# Thymidine kinase (tdk), Zymomonas mobilis

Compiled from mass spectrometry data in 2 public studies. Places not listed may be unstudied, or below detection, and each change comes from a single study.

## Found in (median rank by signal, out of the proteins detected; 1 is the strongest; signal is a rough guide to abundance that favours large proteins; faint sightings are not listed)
- cultured cells: #1100 of 1700 (1 study)

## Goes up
- 25% hydrolysate vs minimal medium, in Zymomonas mobilis ZM4 cultures grown anaerobically: 1.5× (n=3)
- 50% hydrolysate vs minimal medium, in Zymomonas mobilis ZM4 cultures grown anaerobically: 1.6× (n=3)
- 100% hydrolysate vs minimal medium, in Zymomonas mobilis ZM4 cultures grown anaerobically: 1.9× (n=3)

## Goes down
- 0.3 M ethanol vs untreated minimal medium, in Zymomonas mobilis ZM4 cultures grown anaerobically: 1.6× (n=3)
- 0.8 M ethanol vs untreated minimal medium, in Zymomonas mobilis ZM4 cultures grown anaerobically: 1.5× (n=3)